NCU04187 (Cap binding protein) in Neurospora crassa

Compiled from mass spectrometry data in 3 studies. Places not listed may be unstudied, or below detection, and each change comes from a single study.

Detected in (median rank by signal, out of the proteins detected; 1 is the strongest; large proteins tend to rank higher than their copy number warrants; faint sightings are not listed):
conidia | #870 of 3600 (1 study)
mycelium | #1000 of 3600 (1 study)
cultured cells | #1200 of 3200 (2 studies, 1100 to 1400)